MRPL42, Uncharacterized protein, Gallus gallus [F1NWY7]

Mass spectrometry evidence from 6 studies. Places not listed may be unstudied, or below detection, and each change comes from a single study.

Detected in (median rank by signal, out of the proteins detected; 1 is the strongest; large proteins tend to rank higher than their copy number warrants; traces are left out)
  DT40 cells | no. 1400 of 6100 (1 study)
  chondrogenic micromass culture | no. 1600 of 5900 (1 study)
  liver | no. 1900 of 5300 (1 study)
  midbrain | no. 3600 of 5800 (1 study)
  brain | no. 4100 of 6300 (1 study)

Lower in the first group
  chondrogenic micromass cultures from chicken embryonic limb bud chondroprogenitor cells | day 6 vs day 1 of chondrogenic culture | 1.8× (n=3)

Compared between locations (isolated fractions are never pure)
  Gallus gallus embryo cells | migrasomes (trypsin) vs cell body | 2× higher (n=2)